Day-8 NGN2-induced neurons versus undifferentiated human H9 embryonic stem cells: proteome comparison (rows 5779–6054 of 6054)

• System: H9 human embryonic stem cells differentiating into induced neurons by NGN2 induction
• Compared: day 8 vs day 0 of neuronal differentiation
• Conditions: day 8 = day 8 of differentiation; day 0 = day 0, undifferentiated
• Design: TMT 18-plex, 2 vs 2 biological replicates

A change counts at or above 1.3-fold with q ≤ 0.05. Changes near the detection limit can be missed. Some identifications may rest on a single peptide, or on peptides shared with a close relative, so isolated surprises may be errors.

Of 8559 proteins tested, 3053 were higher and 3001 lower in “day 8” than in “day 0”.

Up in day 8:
PCNT (Pericentrin) [O95613]: 1.4×, 2/2 agree, q=0.0001; JPT1 (Jupiter microtubule associated homolog 1) [Q9UK76]: 1.4×, 2/2 agree, q=0.004; ACOT13 (Acyl-coenzyme A thioesterase 13) [Q9NPJ3]: 1.4×, 2/2 agree, q=0.0003; TBC1D2 (TBC1 domain family member 2A) [Q9BYX2]: 1.4×, 2/2 agree, q=0.0006; SPHK2 (Sphingosine kinase 2) [Q9NRA0]: 1.4×, 2/2 agree, q=0.03; MTMR2 (Phosphatidylinositol-3,5-bisphosphate 3-phosphatase MTMR2) [Q13614]: 1.4×, 2/2 agree, q=5e-05; TRUB1 (Pseudouridylate synthase TRUB1) [Q8WWH5]: 1.4×, 2/2 agree, q=5e-05; FANCE (Fanconi anemia group E protein) [Q9HB96]: 1.4×, 2/2 agree, q=0.0004.
MPLKIP (M-phase-specific PLK1-interacting protein) [Q8TAP9]: 1.4×, 2/2 agree, q=0.002; RADIL (Ras-associating and dilute domain-containing protein) [Q96JH8]: 1.4×, 2/2 agree, q=0.003; STX8 (Syntaxin-8) [Q9UNK0]: 1.4×, 2/2 agree, q=6e-05; YPEL3 (Protein yippee-like 3) [P61236]: 1.4×, 2/2 agree, q=0.009; ARHGDIA (Rho GDP-dissociation inhibitor 1) [P52565]: 1.4×, 2/2 agree, q=6e-05; ALDH9A1 (4-trimethylaminobutyraldehyde dehydrogenase) [P49189]: 1.4×, 2/2 agree, q=0.0001; CLPP (ATP-dependent Clp protease proteolytic subunit, mitochondrial) [Q16740]: 1.4×, 2/2 agree, q=5e-05; USP46 (Ubiquitin carboxyl-terminal hydrolase 46) [P62068]: 1.3×, 2/2 agree, q=0.002.
TBC1D9B (TBC1 domain family member 9B) [Q66K14]: 1.3×, 2/2 agree, q=7e-05; MCUB (Calcium uniporter regulatory subunit MCUb, mitochondrial) [Q9NWR8]: 1.3×, 2/2 agree, q=0.0008; SKIC3 (Superkiller complex protein 3) [Q6PGP7]: 1.3×, 2/2 agree, q=5e-05; C1orf43 (Protein C1orf43) [Q9BWL3]: 1.3×, 2/2 agree, q=0.0006; FAIM (Fas apoptotic inhibitory molecule 1) [Q9NVQ4]: 1.3×, 2/2 agree, q=0.003; RXRB (Retinoic acid receptor RXR-beta) [P28702]: 1.3×, 2/2 agree, q=8e-05; BSCL2 (Seipin) [Q96G97]: 1.3×, 2/2 agree, q=0.0006; AIF1L (Allograft inflammatory factor 1-like) [Q9BQI0]: 1.3×, 2/2 agree, q=0.002.
TPGS1 (Tubulin polyglutamylase complex subunit 1) [Q6ZTW0]: 1.3×, 2/2 agree, q=0.02; NDUFA8 (NADH dehydrogenase [ubiquinone] 1 alpha subcomplex subunit 8) [P51970]: 1.3×, 2/2 agree, q=7e-05; CBX1 (Chromobox protein homolog 1) [P83916]: 1.3×, 2/2 agree, q=0.0005; GCA (Grancalcin) [P28676]: 1.3×, 2/2 agree, q=5e-05; SETD1B (Histone-lysine N-methyltransferase SETD1B) [Q9UPS6]: 1.3×, 2/2 agree, q=0.0003; IFT88 (Intraflagellar transport protein 88 homolog) [Q13099]: 1.3×, 2/2 agree, q=0.003; C7orf25 (UPF0415 protein C7orf25) [Q9BPX7]: 1.3×, 2/2 agree, q=0.006; MLYCD (Malonyl-CoA decarboxylase, mitochondrial) [O95822]: 1.3×, 2/2 agree, q=0.0007.
CCS (Copper chaperone for superoxide dismutase) [O14618]: 1.3×, 2/2 agree, q=0.0002; GANAB (Neutral alpha-glucosidase AB) [Q14697]: 1.3×, 2/2 agree, q=0.0005; NPRL2 (GATOR1 complex protein NPRL2) [Q8WTW4]: 1.3×, 2/2 agree, q=0.01; SCRIB (Protein scribble homolog) [Q14160]: 1.3×, 2/2 agree, q=9e-05; GLA (Alpha-galactosidase A) [P06280]: 1.3×, 2/2 agree, q=0.0003; PPM1K (Protein phosphatase Mn(2+)-dependent 1K) [Q8N3J5]: 1.3×, 2/2 agree, q=0.02; COL1A1 (Collagen alpha-1(I) chain) [P02452]: 1.3×, 2/2 agree, q=0.0001; MAP4 (Microtubule-associated protein 4) [P27816]: 1.3×, 2/2 agree, q=6e-05.
TBCCD1 (TBCC domain-containing protein 1) [Q9NVR7]: 1.3×, 2/2 agree, q=0.0009; PUM2 (Pumilio homolog 2) [Q8TB72]: 1.3×, 2/2 agree, q=8e-05; RANBP9 (Ran-binding protein 9) [Q96S59]: 1.3×, 2/2 agree, q=6e-05; GABPA (GA-binding protein alpha chain) [Q06546]: 1.3×, 2/2 agree, q=0.0001; COMMD10 (COMM domain-containing protein 10) [Q9Y6G5]: 1.3×, 2/2 agree, q=0.0008; MBTPS1 (Membrane-bound transcription factor site-1 protease) [Q14703]: 1.3×, 2/2 agree, q=0.0001; PYCR3 (Pyrroline-5-carboxylate reductase 3) [Q53H96]: 1.3×, 2/2 agree, q=0.0001; EPC2 (Enhancer of polycomb homolog 2) [Q52LR7]: 1.3×, 2/2 agree, q=0.001.
MED8 (Mediator of RNA polymerase II transcription subunit 8) [Q96G25]: 1.3×, 2/2 agree, q=0.0002; ALG2 (Alpha-1,3/1,6-mannosyltransferase ALG2) [Q9H553]: 1.3×, 2/2 agree, q=0.0007; AAMDC (Mth938 domain-containing protein) [Q9H7C9]: 1.3×, 2/2 agree, q=0.0004; ATP5MK (ATP synthase F(0) complex subunit k, mitochondrial) [Q96IX5]: 1.3×, 2/2 agree, q=0.005; KIDINS220 (Kinase D-interacting substrate of 220 kDa) [Q9ULH0]: 1.3×, 2/2 agree, q=6e-05; TBC1D14 (TBC1 domain family member 14) [Q9P2M4]: 1.3×, 2/2 agree, q=0.009; ASH2L (Set1/Ash2 histone methyltransferase complex subunit ASH2) [Q9UBL3]: 1.3×, 2/2 agree, q=0.0001; CTPS1 (CTP synthase 1) [P17812]: 1.3×, 2/2 agree, q=0.0002.
PIGK (GPI-anchor transamidase) [Q92643]: 1.3×, 2/2 agree, q=0.0002; ZNF407 (Zinc finger protein 407) [Q9C0G0]: 1.3×, 2/2 agree, q=0.002; HINT1 (Adenosine 5'-monophosphoramidase HINT1) [P49773]: 1.3×, 2/2 agree, q=0.0001; SEPTIN9 (Septin-9) [Q9UHD8]: 1.3×, 2/2 agree, q=6e-05; CCDC8 (Coiled-coil domain-containing protein 8) [Q9H0W5]: 1.3×, 2/2 agree, q=0.0005; DOK1 (Docking protein 1) [Q99704]: 1.3×, 2/2 agree, q=0.0004; BABAM2 (BRISC and BRCA1-A complex member 2) [Q9NXR7]: 1.3×, 2/2 agree, q=0.001; ATP6V1A (V-type proton ATPase catalytic subunit A) [P38606]: 1.3×, 2/2 agree, q=6e-05.
FNIP1 (Folliculin-interacting protein 1) [Q8TF40]: 1.3×, 2/2 agree, q=0.002; ZRANB2 (Zinc finger Ran-binding domain-containing protein 2) [O95218]: 1.3×, 2/2 agree, q=0.0009; BLOC1S4 (Biogenesis of lysosome-related organelles complex 1 subunit 4) [Q9NUP1]: 1.3×, 2/2 agree, q=0.0008; UBXN6 (UBX domain-containing protein 6) [Q9BZV1]: 1.3×, 2/2 agree, q=0.003; GDE1 (Glycerophosphodiester phosphodiesterase 1) [Q9NZC3]: 1.3×, 2/2 agree, q=0.0001; CYLD (Ubiquitin carboxyl-terminal hydrolase CYLD) [Q9NQC7]: 1.3×, 2/2 agree, q=0.004; PHKA1 (Phosphorylase b kinase regulatory subunit alpha, skeletal muscle isoform) [P46020]: 1.3×, 2/2 agree, q=0.0007; ACAD8 (Isobutyryl-CoA dehydrogenase, mitochondrial) [Q9UKU7]: 1.3×, 2/2 agree, q=9e-05.
VWA5A (von Willebrand factor A domain-containing protein 5A) [O00534]: 1.3×, 2/2 agree, q=7e-05; KLHL9 (Kelch-like protein 9) [Q9P2J3]: 1.3×, 2/2 agree, q=0.003; ARRB1 (Beta-arrestin-1) [P49407]: 1.3×, 2/2 agree, q=0.006; RHOB (Rho-related GTP-binding protein RhoB) [P62745]: 1.3×, 2/2 agree, q=0.0003; ACP1 (Low molecular weight phosphotyrosine protein phosphatase) [P24666]: 1.3×, 2/2 agree, q=7e-05; COG6 (Conserved oligomeric Golgi complex subunit 6) [Q9Y2V7]: 1.3×, 2/2 agree, q=7e-05; ELOC (Elongin-C) [Q15369]: 1.3×, 2/2 agree, q=0.004; SEPTIN5 (Septin-5) [Q99719]: 1.3×, 2/2 agree, q=0.001.
WDR26 (WD repeat-containing protein 26) [Q9H7D7]: 1.3×, 2/2 agree, q=0.0001; TMCO3 (Transmembrane and coiled-coil domain-containing protein 3) [Q6UWJ1]: 1.3×, 2/2 agree, q=0.02; APPL1 (DCC-interacting protein 13-alpha) [Q9UKG1]: 1.3×, 2/2 agree, q=0.0002; PURB (Transcriptional regulator protein Pur-beta) [Q96QR8]: 1.3×, 2/2 agree, q=0.0009; YWHAG (14-3-3 protein gamma) [P61981]: 1.3×, 2/2 agree, q=0.0003; PFKFB3 (6-phosphofructo-2-kinase/fructose-2,6-bisphosphatase 3) [Q16875]: 1.3×, 2/2 agree, q=0.0001; ESYT2 (Extended synaptotagmin-2) [A0FGR8]: 1.3×, 2/2 agree, q=0.002; DCP1A (mRNA-decapping enzyme 1A) [Q9NPI6]: 1.3×, 2/2 agree, q=0.0003.
LAMTOR3 (Ragulator complex protein LAMTOR3) [Q9UHA4]: 1.3×, 2/2 agree, q=7e-05; TAF6L (TAF6-like RNA polymerase II p300/CBP-associated factor-associated factor 65 kDa subunit 6L) [Q9Y6J9]: 1.3×, 2/2 agree, q=0.002; DDB2 (DNA damage-binding protein 2) [Q92466]: 1.3×, 2/2 agree, q=0.0003; PCMTD1 (Protein-L-isoaspartate O-methyltransferase domain-containing protein 1) [Q96MG8]: 1.3×, 2/2 agree, q=0.004; MON1A (Vacuolar fusion protein MON1 homolog A) [Q86VX9]: 1.3×, 2/2 agree, q=0.01; KIF13A (Kinesin-like protein KIF13A) [Q9H1H9]: 1.3×, 2/2 agree, q=8e-05; CNBP (CCHC-type zinc finger nucleic acid binding protein) [P62633]: 1.3×, 2/2 agree, q=0.007; ZNF449 (Zinc finger protein 449) [Q6P9G9]: 1.3×, 2/2 agree, q=0.01.
SCYL2 (SCY1-like protein 2) [Q6P3W7]: 1.3×, 2/2 agree, q=8e-05; VPS45 (Vacuolar protein sorting-associated protein 45) [Q9NRW7]: 1.3×, 2/2 agree, q=8e-05; TLN2 (Talin-2) [Q9Y4G6]: 1.3×, 2/2 agree, q=8e-05; SNCA (Alpha-synuclein) [P37840]: 1.3×, 2/2 agree, q=0.001; ZDHHC18 (Palmitoyltransferase ZDHHC18) [Q9NUE0]: 1.3×, 2/2 agree, q=0.006; AP2M1 (AP-2 complex subunit mu) [Q96CW1]: 1.3×, 2/2 agree, q=8e-05; SNX11 (Sorting nexin-11) [Q9Y5W9]: 1.3×, 2/2 agree, q=0.02; KCNAB2 (Voltage-gated potassium channel subunit beta-2) [Q13303]: 1.3×, 2/2 agree, q=0.008.
MIB1 (E3 ubiquitin-protein ligase MIB1) [Q86YT6]: 1.3×, 2/2 agree, q=0.0008; PRPSAP2 (Phosphoribosyl pyrophosphate synthase-associated protein 2) [O60256]: 1.3×, 2/2 agree, q=0.001; PCCB (Propionyl-CoA carboxylase beta chain, mitochondrial) [P05166]: 1.3×, 2/2 agree, q=0.0007; GGNBP2 (Gametogenetin-binding protein 2) [Q9H3C7]: 1.3×, 2/2 agree, q=0.009; LZTFL1 (Leucine zipper transcription factor-like protein 1) [Q9NQ48]: 1.3×, 2/2 agree, q=8e-05; GPR107 (Protein GPR107) [Q5VW38]: 1.3×, 2/2 agree, q=0.0001; TPT1 (Translationally-controlled tumor protein) [P13693]: 1.3×, 2/2 agree, q=0.0003; TTBK2 (Tau-tubulin kinase 2) [Q6IQ55]: 1.3×, 2/2 agree, q=0.003.
RAB23 (Ras-related protein Rab-23) [Q9ULC3]: 1.3×, 2/2 agree, q=8e-05; ACBD7 (Acyl-CoA-binding domain-containing protein 7) [Q8N6N7]: 1.3×, 2/2 agree, q=0.004; GLT8D1 (Glycosyltransferase 8 domain-containing protein 1) [Q68CQ7]: 1.3×, 2/2 agree, q=0.006; LIPG (Endothelial lipase) [Q9Y5X9]: 1.3×, 2/2 agree, q=0.007; DIS3L2 (DIS3-like exonuclease 2) [Q8IYB7]: 1.3×, 2/2 agree, q=9e-05; UNC119B (Protein unc-119 homolog B) [A6NIH7]: 1.3×, 2/2 agree, q=0.0009; P4HTM (Transmembrane prolyl 4-hydroxylase) [Q9NXG6]: 1.3×, 2/2 agree, q=0.008; ATF7 (Cyclic AMP-dependent transcription factor ATF-7) [P17544]: 1.3×, 2/2 agree, q=0.01.
SSU72 (RNA polymerase II subunit A C-terminal domain phosphatase SSU72) [Q9NP77]: 1.3×, 2/2 agree, q=0.0007; WASHC5 (WASH complex subunit 5) [Q12768]: 1.3×, 2/2 agree, q=0.0002; TMEM70 (Transmembrane protein 70, mitochondrial) [Q9BUB7]: 1.3×, 2/2 agree, q=0.0002; SLC6A17 (Sodium-dependent neutral amino acid transporter SLC6A17) [Q9H1V8]: 1.3×, 2/2 agree, q=0.008; FIG4 (Polyphosphoinositide phosphatase) [Q92562]: 1.3×, 2/2 agree, q=9e-05; NUBP1 (Cytosolic Fe-S cluster assembly factor NUBP1) [P53384]: 1.3×, 2/2 agree, q=9e-05; GTF2A2 (Transcription initiation factor IIA subunit 2) [P52657]: 1.3×, 2/2 agree, q=0.03; RAD50 (DNA repair protein RAD50) [Q92878]: 1.3×, 2/2 agree, q=9e-05.
HCN4 (Potassium/sodium hyperpolarization-activated cyclic nucleotide-gated channel 4) [Q9Y3Q4]: 1.3×, 2/2 agree, q=0.02; PRUNE1 (Exopolyphosphatase PRUNE1) [Q86TP1]: 1.3×, 2/2 agree, q=0.0003; DPP8 (Dipeptidyl peptidase 8) [Q6V1X1]: 1.3×, 2/2 agree, q=0.0003; PGS1 (CDP-diacylglycerol--glycerol-3-phosphate 3-phosphatidyltransferase, mitochondrial) [Q32NB8]: 1.3×, 2/2 agree, q=9e-05; STK10 (Serine/threonine-protein kinase 10) [O94804]: 1.3×, 2/2 agree, q=0.0003; DHODH (Dihydroorotate dehydrogenase (quinone), mitochondrial) [Q02127]: 1.3×, 2/2 agree, q=0.0001; HDGF (Hepatoma-derived growth factor) [P51858]: 1.3×, 2/2 agree, q=9e-05; SFXN5 (Sideroflexin-5) [Q8TD22]: 1.3×, 2/2 agree, q=0.005.
COL1A2 (Collagen alpha-2(I) chain) [P08123]: 1.3×, 2/2 agree, q=0.005; GLB1 (Beta-galactosidase) [P16278]: 1.3×, 2/2 agree, q=0.0001; VPS26A (Vacuolar protein sorting-associated protein 26A) [O75436]: 1.3×, 2/2 agree, q=0.0001; PDCD6 (Programmed cell death protein 6) [O75340]: 1.3×, 2/2 agree, q=0.0004; EML2 (Echinoderm microtubule-associated protein-like 2) [O95834]: 1.3×, 2/2 agree, q=0.0003; DNAJC11 (DnaJ homolog subfamily C member 11) [Q9NVH1]: 1.3×, 2/2 agree, q=0.0002; HS2ST1 (Heparan sulfate 2-O-sulfotransferase 1) [Q7LGA3]: 1.3×, 2/2 agree, q=0.004; ZMYND11 (Zinc finger MYND domain-containing protein 11) [Q15326]: 1.3×, 2/2 agree, q=0.008.
SMAP (Small acidic protein) [O00193]: 1.3×, 2/2 agree, q=0.0006; MAGED2 (Melanoma-associated antigen D2) [Q9UNF1]: 1.3×, 2/2 agree, q=0.0001; NCKAP5L (Nck-associated protein 5-like) [Q9HCH0]: 1.3×, 2/2 agree, q=0.01; SIDT2 (SID1 transmembrane family member 2) [Q8NBJ9]: 1.3×, 2/2 agree, q=0.002; LRP11 (Low-density lipoprotein receptor-related protein 11) [Q86VZ4]: 1.3×, 2/2 agree, q=0.03; TMED5 (Transmembrane emp24 domain-containing protein 5) [Q9Y3A6]: 1.3×, 2/2 agree, q=0.002; VPS28 (Vacuolar protein sorting-associated protein 28 homolog) [Q9UK41]: 1.3×, 2/2 agree, q=0.004; PAFAH1B3 (Platelet-activating factor acetylhydrolase IB subunit alpha1) [Q15102]: 1.3×, 2/2 agree, q=0.002.
PPP4R2 (Serine/threonine-protein phosphatase 4 regulatory subunit 2) [Q9NY27]: 1.3×, 2/2 agree, q=0.0001; DERL2 (Derlin-2) [Q9GZP9]: 1.3×, 2/2 agree, q=0.005; WASL (Actin nucleation-promoting factor WASL) [O00401]: 1.3×, 2/2 agree, q=0.0003; GOLGA7 (Golgin subfamily A member 7) [Q7Z5G4]: 1.3×, 2/2 agree, q=0.007; PAQR4 (Progestin and adipoQ receptor family member 4) [Q8N4S7]: 1.3×, 2/2 agree, q=0.001; JUN (Transcription factor Jun) [P05412]: 1.3×, 2/2 agree, q=0.01; PITRM1 (Presequence protease, mitochondrial) [Q5JRX3]: 1.3×, 2/2 agree, q=0.0001; MOB4 (MOB-like protein phocein) [Q9Y3A3]: 1.3×, 2/2 agree, q=0.0009.
SCAP (Sterol regulatory element-binding protein cleavage-activating protein) [Q12770]: 1.3×, 2/2 agree, q=0.0001; TXNL4B (Thioredoxin-like protein 4B) [Q9NX01]: 1.3×, 2/2 agree, q=0.002; MSL1 (Male-specific lethal 1 homolog) [Q68DK7]: 1.3×, 2/2 agree, q=0.0009; TRAPPC10 (Trafficking protein particle complex subunit 10) [P48553]: 1.3×, 2/2 agree, q=0.0001; NF1 (Neurofibromin) [P21359]: 1.3×, 2/2 agree, q=0.0003.

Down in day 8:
FIP1L1 (Pre-mRNA 3'-end-processing factor FIP1) [Q6UN15]: 1.3×, 2/2 agree, q=0.0002; EIF4E2 (Eukaryotic translation initiation factor 4E type 2) [O60573]: 1.3×, 2/2 agree, q=9e-05; PVALB (Parvalbumin alpha) [P20472]: 1.3×, 2/2 agree, q=0.004; GNG5 (Guanine nucleotide-binding protein G(I)/G(S)/G(O) subunit gamma-5) [P63218]: 1.3×, 2/2 agree, q=0.0008; ZC3H7B (Zinc finger CCCH domain-containing protein 7B) [Q9UGR2]: 1.3×, 2/2 agree, q=7e-05; SORT1 (Sortilin) [Q99523]: 1.3×, 2/2 agree, q=0.0002; TRIM5 (Tripartite motif-containing protein 5) [Q9C035]: 1.3×, 2/2 agree, q=0.0003; MARS1 (Methionine--tRNA ligase, cytoplasmic) [P56192]: 1.3×, 2/2 agree, q=7e-05; MRPS22 (Small ribosomal subunit protein mS22) [P82650]: 1.3×, 2/2 agree, q=0.0003; RPL26L1 (Ribosomal protein uL24-like) [Q9UNX3]: 1.3×, 2/2 agree, q=0.0002; AACS (Acetoacetyl-CoA synthetase) [Q86V21]: 1.3×, 2/2 agree, q=7e-05; SUGT1 (Protein SGT1 homolog) [Q9Y2Z0]: 1.3×, 2/2 agree, q=7e-05; SF3B6 (Splicing factor 3B subunit 6) [Q9Y3B4]: 1.3×, 2/2 agree, q=0.006; CNOT9 (CCR4-NOT transcription complex subunit 9) [Q92600]: 1.3×, 2/2 agree, q=0.0002; UQCC1 (Ubiquinol-cytochrome c reductase complex assembly factor 1) [Q9NVA1]: 1.3×, 2/2 agree, q=0.002; USP24 (Ubiquitin carboxyl-terminal hydrolase 24) [Q9UPU5]: 1.3×, 2/2 agree, q=7e-05; ESRRA (Steroid hormone receptor ERR1) [P11474]: 1.3×, 2/2 agree, q=0.0001; COX20 (Cytochrome c oxidase assembly protein COX20, mitochondrial) [Q5RI15]: 1.3×, 2/2 agree, q=0.0008; MRPS35 (Small ribosomal subunit protein mS35) [P82673]: 1.3×, 2/2 agree, q=0.0002; PUS3 (tRNA pseudouridine(38/39) synthase) [Q9BZE2]: 1.3×, 2/2 agree, q=8e-05; MPHOSPH9 (M-phase phosphoprotein 9) [Q99550]: 1.3×, 2/2 agree, q=0.03; EFCAB14 (EF-hand calcium-binding domain-containing protein 14) [O75071]: 1.3×, 2/2 agree, q=0.002; ARMT1 (Damage-control phosphatase ARMT1) [Q9H993]: 1.3×, 2/2 agree, q=7e-05; RAI14 (Ankycorbin) [Q9P0K7]: 1.3×, 2/2 agree, q=8e-05; MED19 (Mediator of RNA polymerase II transcription subunit 19) [A0JLT2]: 1.3×, 2/2 agree, q=0.0004.
ETNK1 (Ethanolamine kinase 1) [Q9HBU6]: 1.3×, 2/2 agree, q=0.02; UBXN4 (UBX domain-containing protein 4) [Q92575]: 1.3×, 2/2 agree, q=0.0001; VPS13B (Intermembrane lipid transfer protein VPS13B) [Q7Z7G8]: 1.3×, 2/2 agree, q=0.0001; GFER (FAD-linked sulfhydryl oxidase ALR) [P55789]: 1.3×, 2/2 agree, q=0.006; SND1 (Staphylococcal nuclease domain-containing protein 1) [Q7KZF4]: 1.3×, 2/2 agree, q=0.0002; RPSA (Small ribosomal subunit protein uS2) [P08865]: 1.3×, 2/2 agree, q=7e-05; DYNC2I2 (Cytoplasmic dynein 2 intermediate chain 2) [Q96EX3]: 1.3×, 2/2 agree, q=0.002; ANAPC5 (Anaphase-promoting complex subunit 5) [Q9UJX4]: 1.3×, 2/2 agree, q=7e-05; PRRC1 (Protein PRRC1) [Q96M27]: 1.3×, 2/2 agree, q=7e-05; SRI (Sorcin) [P30626]: 1.3×, 2/2 agree, q=0.0002; RUVBL1 (RuvB-like 1) [Q9Y265]: 1.3×, 2/2 agree, q=8e-05; GLTP (Glycolipid transfer protein) [Q9NZD2]: 1.3×, 2/2 agree, q=0.0002; AHCYL2 (Adenosylhomocysteinase 3) [Q96HN2]: 1.3×, 2/2 agree, q=0.0003; TARBP2 (RISC-loading complex subunit TARBP2) [Q15633]: 1.3×, 2/2 agree, q=8e-05; UBL3 (Ubiquitin-like protein 3) [O95164]: 1.3×, 2/2 agree, q=0.01; MYL9 (Myosin regulatory light polypeptide 9) [P24844]: 1.3×, 2/2 agree, q=0.0003; SUDS3 (Sin3 histone deacetylase corepressor complex component SDS3) [Q9H7L9]: 1.3×, 2/2 agree, q=0.0004; NECTIN2 (Nectin-2) [Q92692]: 1.3×, 2/2 agree, q=0.0005; MARK4 (MAP/microtubule affinity-regulating kinase 4) [Q96L34]: 1.3×, 2/2 agree, q=0.0008; STIP1 (Stress-induced-phosphoprotein 1) [P31948]: 1.3×, 2/2 agree, q=8e-05; PRDM10 (PR domain zinc finger protein 10) [Q9NQV6]: 1.3×, 2/2 agree, q=0.0008; MFN1 (Mitofusin-1) [Q8IWA4]: 1.3×, 2/2 agree, q=0.0001; CHST14 (Carbohydrate sulfotransferase 14) [Q8NCH0]: 1.3×, 2/2 agree, q=0.001; EIF6 (Eukaryotic translation initiation factor 6) [P56537]: 1.3×, 2/2 agree, q=0.0001; SRSF7 (Serine/arginine-rich splicing factor 7) [Q16629]: 1.3×, 2/2 agree, q=8e-05.
SMG7 (Nonsense-mediated mRNA decay factor SMG7) [Q92540]: 1.3×, 2/2 agree, q=0.0002; KPNA4 (Importin subunit alpha-3) [O00629]: 1.3×, 2/2 agree, q=0.0004; DNAJC19 (Mitochondrial import inner membrane translocase subunit TIM14) [Q96DA6]: 1.3×, 2/2 agree, q=0.009; SPCS1 (Isoform of Q9Y6A9, Microsomal signal peptidase 12 kDa subunit) [A0A5F9YFS9]: 1.3×, 2/2 agree, q=0.003; PELO (Protein pelota homolog) [Q9BRX2]: 1.3×, 2/2 agree, q=0.01; ASAP3 (Arf-GAP with SH3 domain, ANK repeat and PH domain-containing protein 3) [Q8TDY4]: 1.3×, 2/2 agree, q=0.0001; KIF27 (Kinesin-like protein KIF27) [Q86VH2]: 1.3×, 2/2 agree, q=0.03; NEK4 (Serine/threonine-protein kinase Nek4) [P51957]: 1.3×, 2/2 agree, q=0.0002; RBM38 (RNA-binding protein 38) [Q9H0Z9]: 1.3×, 2/2 agree, q=0.0001; CHD1L (Chromodomain-helicase-DNA-binding protein 1-like) [Q86WJ1]: 1.3×, 2/2 agree, q=9e-05; PRMT7 (Protein arginine N-methyltransferase 7) [Q9NVM4]: 1.3×, 2/2 agree, q=0.0002; DAGLB (Diacylglycerol lipase-beta) [Q8NCG7]: 1.3×, 2/2 agree, q=0.0002; VIRMA (Protein virilizer homolog) [Q69YN4]: 1.3×, 2/2 agree, q=0.0002; ZNF212 (Zinc finger protein 212) [Q9UDV6]: 1.3×, 2/2 agree, q=0.02; HAUS5 (HAUS augmin-like complex subunit 5) [O94927]: 1.3×, 2/2 agree, q=9e-05; DAP3 (Small ribosomal subunit protein mS29) [P51398]: 1.3×, 2/2 agree, q=0.0005; SF3B5 (Splicing factor 3B subunit 5) [Q9BWJ5]: 1.3×, 2/2 agree, q=0.0002; PSME4 (Proteasome activator complex subunit 4) [Q14997]: 1.3×, 2/2 agree, q=9e-05; MDP1 (Magnesium-dependent phosphatase 1) [Q86V88]: 1.3×, 2/2 agree, q=0.001; MUS81 (Structure-specific endonuclease subunit MUS81) [Q96NY9]: 1.3×, 2/2 agree, q=0.005; CNOT8 (CCR4-NOT transcription complex subunit 8) [Q9UFF9]: 1.3×, 2/2 agree, q=0.0006; GTF2E1 (General transcription factor IIE subunit 1) [P29083]: 1.3×, 2/2 agree, q=9e-05; CBLL1 (E3 ubiquitin-protein ligase Hakai) [Q75N03]: 1.3×, 2/2 agree, q=0.005; ARID2 (AT-rich interactive domain-containing protein 2) [Q68CP9]: 1.3×, 2/2 agree, q=0.0001; MRPL34 (Large ribosomal subunit protein bL34m) [Q9BQ48]: 1.3×, 2/2 agree, q=0.002.
ZNF43 (Zinc finger protein 43) [P17038]: 1.3×, 2/2 agree, q=0.004; ARFGAP1 (ADP-ribosylation factor GTPase-activating protein 1) [Q8N6T3]: 1.3×, 2/2 agree, q=0.0001; DESI1 (Desumoylating isopeptidase 1) [Q6ICB0]: 1.3×, 2/2 agree, q=0.0002; CCDC43 (Coiled-coil domain-containing protein 43) [Q96MW1]: 1.3×, 2/2 agree, q=0.0003; UBAC1 (Ubiquitin-associated domain-containing protein 1) [Q9BSL1]: 1.3×, 2/2 agree, q=0.002; DENND4C (DENN domain-containing protein 4C) [Q5VZ89]: 1.3×, 2/2 agree, q=0.0001; MRPL11 (Large ribosomal subunit protein uL11m) [Q9Y3B7]: 1.3×, 2/2 agree, q=0.0001; CNPY2 (Protein canopy homolog 2) [Q9Y2B0]: 1.3×, 2/2 agree, q=0.0009; SACM1L (Phosphatidylinositol-3-phosphatase SAC1) [Q9NTJ5]: 1.3×, 2/2 agree, q=0.001; EML3 (Echinoderm microtubule-associated protein-like 3) [Q32P44]: 1.3×, 2/2 agree, q=0.0005; DESI2 (Deubiquitinase DESI2) [Q9BSY9]: 1.3×, 2/2 agree, q=0.03; SAC3D1 (SAC3 domain-containing protein 1) [A6NKF1]: 1.3×, 2/2 agree, q=0.02; CSTF1 (Cleavage stimulation factor subunit 1) [Q05048]: 1.3×, 2/2 agree, q=0.0006; MAP3K20 (Mitogen-activated protein kinase kinase kinase 20) [Q9NYL2]: 1.3×, 2/2 agree, q=0.0002; SEC24D (Protein transport protein Sec24D) [O94855]: 1.3×, 2/2 agree, q=0.0001; BCAM (Basal cell adhesion molecule) [P50895]: 1.3×, 2/2 agree, q=0.0002; CEP350 (Centrosome-associated protein 350) [Q5VT06]: 1.3×, 2/2 agree, q=0.0002; PSMD14 (26S proteasome non-ATPase regulatory subunit 14) [O00487]: 1.3×, 2/2 agree, q=0.0004; BICRA (BRD4-interacting chromatin-remodeling complex-associated protein) [Q9NZM4]: 1.3×, 2/2 agree, q=0.002; MIDN (Midnolin) [Q504T8]: 1.3×, 2/2 agree, q=0.006; PHIP (PH-interacting protein) [Q8WWQ0]: 1.3×, 2/2 agree, q=0.0001; TCP1 (T-complex protein 1 subunit alpha) [P17987]: 1.3×, 2/2 agree, q=0.0002; PTAR1 (Protein prenyltransferase alpha subunit repeat-containing protein 1) [Q7Z6K3]: 1.3×, 2/2 agree, q=0.0002; PHB2 (Prohibitin-2) [Q99623]: 1.3×, 2/2 agree, q=0.0001; PSMC3 (26S proteasome regulatory subunit 6A) [P17980]: 1.3×, 2/2 agree, q=0.0001.
PCBP3 (Poly(rC)-binding protein 3) [P57721]: 1.3×, 2/2 agree, q=0.0001; EDC3 (Enhancer of mRNA-decapping protein 3) [Q96F86]: 1.3×, 2/2 agree, q=0.0002; MRPL58 (Large ribosomal subunit protein mL62) [Q14197]: 1.3×, 2/2 agree, q=0.0001; AMBRA1 (Activating molecule in BECN1-regulated autophagy protein 1) [Q9C0C7]: 1.3×, 2/2 agree, q=0.0002; CCT6A (T-complex protein 1 subunit zeta) [P40227]: 1.3×, 2/2 agree, q=0.0001; ZBTB39 (Zinc finger and BTB domain-containing protein 39) [O15060]: 1.3×, 2/2 agree, q=0.0007; RAB27A (Ras-related protein Rab-27A) [P51159]: 1.3×, 2/2 agree, q=0.002; BAHD1 (Bromo adjacent homology domain-containing 1 protein) [Q8TBE0]: 1.3×, 2/2 agree, q=0.005; MICU1 (Calcium uptake protein 1, mitochondrial) [Q9BPX6]: 1.3×, 2/2 agree, q=0.0004; EAPP (E2F-associated phosphoprotein) [Q56P03]: 1.3×, 2/2 agree, q=0.0001; SMIM12 (Small integral membrane protein 12) [Q96EX1]: 1.3×, 2/2 agree, q=0.009.